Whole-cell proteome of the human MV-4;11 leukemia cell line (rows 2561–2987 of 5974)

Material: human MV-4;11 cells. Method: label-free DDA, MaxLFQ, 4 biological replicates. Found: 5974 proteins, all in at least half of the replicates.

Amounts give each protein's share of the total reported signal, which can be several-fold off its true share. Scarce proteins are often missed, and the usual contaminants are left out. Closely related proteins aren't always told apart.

rank	gene	accession	amount (ppm)	seen in
2561	PPHLN1	Q8NEY8	45	4/4
2562	ISY1	Q9ULR0	45	4/4
2563	RASSF2	P50749	45	4/4
2564	RNASEH2C	Q8TDP1	45	4/4
2565	NUBP1	P53384	45	4/4
2566	DPYD	Q12882	45	4/4
2567	GOLIM4	O00461	45	4/4
2568	USP8	P40818	45	4/4
2569	EEF2K	O00418	44	4/4
2570	DDI2	Q5TDH0	44	4/4
2571	NDUFA12	Q9UI09	44	4/4
2572	CARD9	Q9H257	44	4/4
2573	LTV1	Q96GA3	44	4/4
2574	MRPS31	Q92665	44	4/4
2575	JAK1	P23458	44	4/4
2576	ARSB	P15848	44	4/4
2577	CHMP7	Q8WUX9	44	4/4
2578	MRPL43	Q8N983	44	4/4
2579	MORC2	Q9Y6X9	44	4/4
2580	CHCHD4	Q8N4Q1	44	4/4
2581	UBA7	P41226	44	4/4
2582	NELFCD	Q8IXH7	44	4/4
2583	SIRPA	P78324	44	4/4
2584	ESF1	Q9H501	44	4/4
2585	PBK	Q96KB5	44	4/4
2586	PHIP	Q8WWQ0	44	4/4
2587	NSUN5	Q96P11	44	4/4
2588	KIF2C	Q99661	44	4/4
2589	RRM2	P31350	44	4/4
2590	EIPR1	Q53HC9	44	4/4
2591	CUTA	O60888	44	4/4
2592	FLOT2	Q14254	44	4/4
2593	PRIM2	P49643	44	4/4
2594	IRGQ	Q8WZA9	44	4/4
2595	CDK13	Q14004	44	4/4
2596	WRN	Q14191	44	4/4
2597	NUDCD2	Q8WVJ2	44	4/4
2598	TSG101	Q99816	44	4/4
2599	FTO	Q9C0B1	44	4/4
2600	DUSP23	Q9BVJ7	44	4/4
2601	JUND	P17535	44	4/4
2602	COMMD9	Q9P000	44	4/4
2603	WDR70	Q9NW82	44	4/4
2604	FES	P07332	43	4/4
2605	CAST	P20810	43	4/4
2606	SREK1	Q8WXA9	43	4/4
2607	GPD1L	Q8N335	43	4/4
2608	WASF2	Q9Y6W5	43	4/4
2609	KIFC1	Q9BW19	43	4/4
2610	BDH1	Q02338	43	4/4
2611	EXOSC8	Q96B26	43	4/4
2612	YARS2	Q9Y2Z4	43	4/4
2613	SDF4	Q9BRK5	43	4/4
2614	TRIP13	Q15645	43	4/4
2615	ZFP91	Q96JP5	43	4/4
2616	VPS16	Q9H269	43	4/4
2617	UBE3C	Q15386	43	4/4
2618	WTAP	Q15007	43	4/4
2619	PPP1R2/PPP1R2B	P41236	43	4/4
2620	UFM1	P61960	43	4/4
2621	MRPL14	Q6P1L8	43	4/4
2622	FIS1	Q9Y3D6	43	4/4
2623	GYG1	P46976	43	4/4
2624	ARMT1	Q9H993	43	4/4
2625	LPCAT1	Q8NF37	43	4/4
2626	UBLCP1	Q8WVY7	42	4/4
2627	MYO5A	Q9Y4I1	42	4/4
2628	MYH14	Q7Z406	42	4/4
2629	IRAK4	Q9NWZ3	42	4/4
2630	PTPN23	Q9H3S7	42	4/4
2631	LRBA	P50851	42	4/4
2632	SBNO1	A3KN83	42	4/4
2633	PPP1CC	P36873	42	4/4
2634	RAB4A	P20338	42	4/4
2635	SLC4A1AP	Q9BWU0	42	4/4
2636	ERCC2	P18074	42	4/4
2637	NPTN	Q9Y639	42	4/4
2638	SQSTM1	Q13501	42	4/4
2639	AKAP9	Q99996	42	4/4
2640	TRMT2A	Q8IZ69	42	4/4
2641	USP19	O94966	42	4/4
2642	LEMD2	Q8NC56	42	4/4
2643	RECQL5	O94762	42	3/4
2644	DHPS	P49366	42	4/4
2645	DHTKD1	Q96HY7	42	4/4
2646	AGFG1	P52594	42	4/4
2647	GABARAP	O95166	42	4/4
2648	MRPS7	Q9Y2R9	42	4/4
2649	ZMYND8	Q9ULU4	42	4/4
2650	GTF2B	Q00403	42	4/4
2651	CALCOCO2	Q13137	42	4/4
2652	RAB11B	Q15907	42	4/4
2653	ATP6V0D1	P61421	42	4/4
2654	DHX29	Q7Z478	42	4/4
2655	ZNF143	P52747	42	4/4
2656	MAP2K3	P46734	42	4/4
2657	MRRF	Q96E11	42	4/4
2658	ARFIP1	P53367	42	4/4
2659	PPP1R14B	Q96C90	42	4/4
2660	SUPV3L1	Q8IYB8	42	4/4
2661	SEC11A	P67812	42	4/4
2662	ETFDH	Q16134	42	4/4
2663	DDX52	Q9Y2R4	42	4/4
2664	P3H1	Q32P28	42	4/4
2665	PSTPIP2	Q9H939	41	4/4
2666	POGZ	Q7Z3K3	41	4/4
2667	CD2AP	Q9Y5K6	41	4/4
2668	GOT1	P17174	41	4/4
2669	URI1	O94763	41	4/4
2670	ISOC2	Q96AB3	41	4/4
2671	BRI3BP	Q8WY22	41	4/4
2672	EIF4EBP1	Q13541	41	4/4
2673	HMGCL	P35914	41	4/4
2674	INPPL1	O15357	41	4/4
2675	CCDC93	Q567U6	41	4/4
2676	OVCA2	Q8WZ82	41	4/4
2677	PEX19/DCAF8	P40855	41	4/4
2678	ZCCHC8	Q6NZY4	41	4/4
2679	TOR1AIP2	Q8NFQ8	41	4/4
2680	ZC3H7A	Q8IWR0	41	4/4
2681	MRPL17	Q9NRX2	41	4/4
2682	PPCS	Q9HAB8	41	4/4
2683	APOBEC3C	Q9NRW3	41	4/4
2684	GTPBP1	O00178	41	4/4
2685	DNAJB6	O75190	41	4/4
2686	WDR55	Q9H6Y2	41	4/4
2687	CHD3	Q12873	41	4/4
2688	MORF4L1	Q9UBU8	41	4/4
2689	TRIM22	Q8IYM9	41	4/4
2690	LIPA	P38571	41	4/4
2691	TERF2	Q15554	41	4/4
2692	KIF4A	O95239	41	4/4
2693	AP3S1	Q92572	41	4/4
2694	AP2S1	P53680	41	4/4
2695	MAK16	Q9BXY0	41	4/4
2696	CCDC51	Q96ER9	40	4/4
2697	ADPRS	Q9NX46	40	4/4
2698	RP2	O75695	40	4/4
2699	METTL13	Q8N6R0	40	4/4
2700	PDCL3	Q9H2J4	40	4/4
2701	DOHH	Q9BU89	40	4/4
2702	AARSD1	Q9BTE6	40	4/4
2703	PCYOX1	Q9UHG3	40	4/4
2704	AKAP8L	Q9ULX6	40	4/4
2705	VPS18	Q9P253	40	4/4
2706	ZNF512	Q96ME7	40	4/4
2707	IL4I1	Q96RQ9	40	4/4
2708	INTS4	Q96HW7	40	4/4
2709	ITPR2	Q14571	40	4/4
2710	SMAD3	P84022	40	4/4
2711	GHDC	Q8N2G8	40	4/4
2712	KRAS	P01116	40	4/4
2713	MRPS25	P82663	40	4/4
2714	C8orf33	Q9H7E9	40	4/4
2715	RIC8A	Q9NPQ8	40	4/4
2716	BUD31	P41223	40	4/4
2717	AAK1	Q2M2I8	40	4/4
2718	PEX14	O75381	40	4/4
2719	ABHD12	Q8N2K0	40	4/4
2720	HEATR5B	Q9P2D3	40	4/4
2721	CHAF1A	Q13111	40	4/4
2722	PPWD1	Q96BP3	40	4/4
2723	PFKM	P08237	40	3/4
2724	DIS3L2	Q8IYB7	40	4/4
2725	LSM7	Q9UK45	40	4/4
2726	NDUFAF2	Q8N183	40	4/4
2727	CSTF2	P33240	40	4/4
2728	PIGS	Q96S52	40	4/4
2729	TPX2	Q9ULW0	40	4/4
2730	EFL1	Q7Z2Z2	40	4/4
2731	MTPAP	Q9NVV4	39	4/4
2732	CENPV	Q7Z7K6	39	4/4
2733	TRIM21	P19474	39	4/4
2734	ZC3H13	Q5T200	39	4/4
2735	UBXN4	Q92575	39	4/4
2736	NIF3L1	Q9GZT8	39	4/4
2737	PLBD2	Q8NHP8	39	4/4
2738	WAC	Q9BTA9	39	4/4
2739	KIFBP	Q96EK5	39	4/4
2740	TOE1	Q96GM8	39	4/4
2741	PPME1	Q9Y570	39	4/4
2742	WDR46	O15213	39	4/4
2743	IGBP1	P78318	39	4/4
2744	NDUFB4	O95168	39	4/4
2745	ALDH5A1	P51649	39	4/4
2746	MAVS	Q7Z434	39	4/4
2747	SHMT1	P34896	39	4/4
2748	NOL10	Q9BSC4	39	4/4
2749	MOB3A	Q96BX8	39	4/4
2750	SDCBP	O00560	39	4/4
2751	PNO1	Q9NRX1	39	4/4
2752	ISG15	P05161	39	4/4
2753	GAMT	Q14353	39	4/4
2754	IKBIP	Q70UQ0	39	4/4
2755	TIMMDC1	Q9NPL8	39	4/4
2756	PRCP	P42785	39	4/4
2757	DDX51	Q8N8A6	39	4/4
2758	PCF11	O94913	39	4/4
2759	LSG1	Q9H089	39	4/4
2760	PRKAG1	P54619	39	4/4
2761	BAG1	Q99933	39	4/4
2762	NUMB	P49757	39	4/4
2763	ARHGAP25	P42331	39	4/4
2764	GCLM	P48507	39	4/4
2765	UTP3	Q9NQZ2	39	4/4
2766	PPP1R27	Q86WC6	38	4/4
2767	TTC4	O95801	38	4/4
2768	DYNC2H1	Q8NCM8	38	4/4
2769	PGM3	O95394	38	4/4
2770	FAR1	Q8WVX9	38	4/4
2771	SUZ12	Q15022	38	4/4
2772	PSMG1	O95456	38	4/4
2773	GALNT1	Q10472	38	4/4
2774	RTCA	O00442	38	4/4
2775	GPX4	P36969	38	4/4
2776	TFCP2	Q12800	38	4/4
2777	VPS35L	Q7Z3J2	38	4/4
2778	ZNF622	Q969S3	38	4/4
2779	PNPLA6	Q8IY17	38	4/4
2780	COA7	Q96BR5	38	4/4
2781	DBR1	Q9UK59	38	4/4
2782	GALNT2	Q10471	38	4/4
2783	MED1	Q15648	38	4/4
2784	GSK3B	P49841	38	4/4
2785	RGS10	O43665	38	4/4
2786	GTF2E2	P29084	38	4/4
2787	LEO1	Q8WVC0	38	4/4
2788	HAGH	Q16775	38	4/4
2789	DHODH	Q02127	38	4/4
2790	MRPL18	Q9H0U6	38	4/4
2791	ZNF787	Q6DD87	38	4/4
2792	TRIP10	Q15642	38	4/4
2793	PITPNA	Q00169	38	4/4
2794	GTF3C5	Q9Y5Q8	38	4/4
2795	NSMAF	Q92636	38	4/4
2796	GATM	P50440	38	4/4
2797	ARRB2	P32121	38	4/4
2798	SNX12	Q9UMY4	38	4/4
2799	LYST	Q99698	38	4/4
2800	TATDN1	Q6P1N9	38	4/4
2801	VIPAS39	Q9H9C1	38	4/4
2802	PDLIM2	Q96JY6	38	4/4
2803	TXNRD2	Q9NNW7	38	4/4
2804	IRF5	Q13568	38	4/4
2805	UBAP2	Q5T6F2	38	4/4
2806	MAGED2	Q9UNF1	38	4/4
2807	KMT2A	Q03164	38	4/4
2808	KDM4B	O94953	38	4/4
2809	MRPL3	P09001	38	4/4
2810	TIMM8A	O60220	37	4/4
2811	QRICH1	Q2TAL8	37	4/4
2812	FADS1	O60427	37	4/4
2813	PAN3	Q58A45	37	4/4
2814	NUDT19	A8MXV4	37	4/4
2815	CLASP1	Q7Z460	37	4/4
2816	DHFR	P00374	37	4/4
2817	PCBD1	P61457	37	4/4
2818	PIN4	Q9Y237	37	4/4
2819	AFDN	P55196	37	4/4
2820	ELP2	Q6IA86	37	4/4
2821	NOP9	Q86U38	37	4/4
2822	MRPS26	Q9BYN8	37	4/4
2823	PHKB	Q93100	37	4/4
2824	ARIH1	Q9Y4X5	37	4/4
2825	TMEM97	Q5BJF2	37	4/4
2826	SCLY	Q96I15	37	4/4
2827	LZTFL1	Q9NQ48	37	4/4
2828	SASH3	O75995	37	4/4
2829	DCAF1	Q9Y4B6	37	4/4
2830	FLYWCH2	Q96CP2	37	4/4
2831	THOC7	Q6I9Y2	37	4/4
2832	PC	P11498	37	4/4
2833	CBX4	O00257	37	4/4
2834	ATF1	P18846	37	4/4
2835	TACC1	O75410	37	4/4
2836	WDR91	A4D1P6	37	4/4
2837	ACOT2	P49753	37	4/4
2838	CERS2	Q96G23	37	4/4
2839	OTUD6B	Q8N6M0	37	4/4
2840	CDC123	O75794	37	4/4
2841	ENY2	Q9NPA8	37	4/4
2842	SEC11C	Q9BY50	37	4/4
2843	HMG20A	Q9NP66	37	4/4
2844	ATRN	O75882	37	4/4
2845	POLA2	Q14181	37	4/4
2846	NUDCD3	Q8IVD9	37	4/4
2847	WRNIP1	Q96S55	37	4/4
2848	CNTRL	Q7Z7A1	37	4/4
2849	CUX1	P39880	37	4/4
2850	MMUT	P22033	37	4/4
2851	PIK3C3	Q8NEB9	36	4/4
2852	NDUFAF1	Q9Y375	36	4/4
2853	PTRH2	Q9Y3E5	36	4/4
2854	USP4	Q13107	36	4/4
2855	CD53	P19397	36	4/4
2856	HDDC3	Q8N4P3	36	4/4
2857	TIGAR	Q9NQ88	36	4/4
2858	NOL7	Q9UMY1	36	4/4
2859	VPS4A	Q9UN37	36	4/4
2860	UBE2Z	Q9H832	36	4/4
2861	EXOSC5	Q9NQT4	36	4/4
2862	CNOT2	Q9NZN8	36	4/4
2863	PTDSS1	P48651	36	4/4
2864	IWS1	Q96ST2	36	4/4
2865	ERGIC3	Q9Y282	36	4/4
2866	NEK7	Q8TDX7	36	4/4
2867	SMC5	Q8IY18	36	4/4
2868	BABAM1	Q9NWV8	36	4/4
2869	IL16	Q14005	36	4/4
2870	CREG1	O75629	36	4/4
2871	NUCB1	Q02818	36	4/4
2872	STAG1	Q8WVM7	36	4/4
2873	FBXO22	Q8NEZ5	36	4/4
2874	CDH13	P55290	36	3/4
2875	LACTB	P83111	36	4/4
2876	NOL8	Q76FK4	36	4/4
2877	PCCB	P05166	36	4/4
2878	LRCH3	Q96II8	36	4/4
2879	CCDC25	Q86WR0	36	4/4
2880	SQLE	Q14534	36	4/4
2881	PLCB3	Q01970	36	4/4
2882	CTDSPL2	Q05D32	36	4/4
2883	MACROH2A2	Q9P0M6	36	4/4
2884	RAB34	Q9BZG1	36	4/4
2885	NARS2	Q96I59	35	4/4
2886	ASPSCR1	Q9BZE9	35	4/4
2887	NBAS	A2RRP1	35	4/4
2888	TAPBP	O15533	35	4/4
2889	RDH13	Q8NBN7	35	4/4
2890	DECR2	Q9NUI1	35	4/4
2891	GID8	Q9NWU2	35	4/4
2892	PHF3	Q92576	35	4/4
2893	CXXC1	Q9P0U4	35	4/4
2894	MT-CO1	P00395	35	4/4
2895	MRPS18B	Q9Y676	35	4/4
2896	FLI1	Q01543	35	4/4
2897	DBT	P11182	35	4/4
2898	FNTB	P49356	35	4/4
2899	GNPAT	O15228	35	4/4
2900	SPC24	Q8NBT2	35	4/4
2901	BAG5	Q9UL15	35	4/4
2902	AGK	Q53H12	35	4/4
2903	NCF1/NCF1B/NCF1C	P14598	35	4/4
2904	MAZ	P56270	35	4/4
2905	PAAF1	Q9BRP4	35	4/4
2906	RHEB	Q15382	35	4/4
2907	RER1	O15258	35	4/4
2908	EXOSC7	Q15024	35	4/4
2909	HEBP1	Q9NRV9	35	4/4
2910	PAK1IP1	Q9NWT1	35	4/4
2911	EXOC8	Q8IYI6	35	4/4
2912	TRIP11	Q15643	35	4/4
2913	RNGTT	O60942	35	4/4
2914	TM9SF4	Q92544	35	4/4
2915	UAP1	Q16222	35	4/4
2916	ARPP19	P56211	35	4/4
2917	UPF3B	Q9BZI7	35	4/4
2918	COQ9	O75208	35	4/4
2919	METTL26	Q96S19	35	4/4
2920	PIK3CG	P48736	35	4/4
2921	CPNE3	O75131	35	4/4
2922	DCTD	P32321	35	4/4
2923	VPS33B	Q9H267	35	4/4
2924	SHOC2	Q9UQ13	35	4/4
2925	DENND10/DENND10P1	Q8TCE6	34	4/4
2926	SFSWAP	Q12872	34	4/4
2927	EXOSC2	Q13868	34	4/4
2928	FLOT1	O75955	34	4/4
2929	CCDC88B	A6NC98	34	4/4
2930	CDK5	Q00535	34	4/4
2931	ACAP2	Q15057	34	4/4
2932	AKAP1	Q92667	34	4/4
2933	MAPK1IP1L	Q8NDC0	34	4/4
2934	TMX2	Q9Y320	34	4/4
2935	POLD3	Q15054	34	4/4
2936	CASP4	P49662	34	4/4
2937	HEATR3	Q7Z4Q2	34	4/4
2938	IPO8	O15397	34	4/4
2939	TXLNG	Q9NUQ3	34	4/4
2940	CFD	P00746	34	4/4
2941	BCAT1	P54687	34	4/4
2942	PQBP1	O60828	34	4/4
2943	MGST2	Q99735	34	4/4
2944	DHX8	Q14562	34	4/4
2945	HEXIM1	O94992	34	4/4
2946	RIOX1	Q9H6W3	34	4/4
2947	RTN1	Q16799	34	4/4
2948	WBP2	Q969T9	34	4/4
2949	CHAF1B	Q13112	34	4/4
2950	VPS33A	Q96AX1	34	4/4
2951	ZMYM4	Q5VZL5	34	4/4
2952	TRIP4	Q15650	34	4/4
2953	GRAMD4	Q6IC98	34	4/4
2954	POMP	Q9Y244	34	4/4
2955	TBK1	Q9UHD2	34	4/4
2956	LUZP1	Q86V48	34	4/4
2957	ICAM1	P05362	34	4/4
2958	GLUL	P15104	33	4/4
2959	EZH2	Q15910	33	4/4
2960	OS9	Q13438	33	4/4
2961	IFI35	P80217	33	4/4
2962	ALAD	P13716	33	4/4
2963	EXOC1	Q9NV70	33	4/4
2964	MCFD2	Q8NI22	33	4/4
2965	GADD45GIP1	Q8TAE8	33	4/4
2966	CIAO3	Q9H6Q4	33	4/4
2967	ANKRD27	Q96NW4	33	4/4
2968	CGGBP1	Q9UFW8	33	4/4
2969	ACADS	P16219	33	4/4
2970	COPS8	Q99627	33	4/4
2971	LZIC	Q8WZA0	33	4/4
2972	DENND4A	Q7Z401	33	4/4
2973	PPIL3	Q9H2H8	33	4/4
2974	UNC93B1	Q9H1C4	33	4/4
2975	RNF214	Q8ND24	33	4/4
2976	NCBP3	Q53F19	33	4/4
2977	RPIA	P49247	33	4/4
2978	CD82	P27701	33	4/4
2979	TAX1BP1	Q86VP1	33	4/4
2980	CDK2	P24941	33	4/4
2981	SIRT2	Q8IXJ6	33	4/4
2982	INTS5	Q6P9B9	33	4/4
2983	PEF1	Q9UBV8	33	4/4
2984	PPP4C	P60510	33	4/4
2985	CGAS	Q8N884	33	4/4
2986	ELMO2	Q96JJ3	33	4/4
2987	OGFOD1	Q8N543	33	4/4